Title: mdkb, Midkine, Danio rerio

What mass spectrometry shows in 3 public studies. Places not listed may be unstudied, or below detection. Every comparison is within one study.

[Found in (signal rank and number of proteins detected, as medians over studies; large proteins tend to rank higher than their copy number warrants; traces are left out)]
- telencephalon	no. 370 of 700 (1 study)

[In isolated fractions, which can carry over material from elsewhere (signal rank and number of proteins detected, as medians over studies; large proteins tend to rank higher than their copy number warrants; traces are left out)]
- lens, cortex	no. 390 of 1600 (1 study)

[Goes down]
- eif2b3 knockout vs wild type — deyolked whole zebrafish larvae — 1.4x (n=3)

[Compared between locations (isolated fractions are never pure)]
- lens nucleus vs lens cortex — lens of adult wild-type AB zebrafish — 4.1x lower (n=3)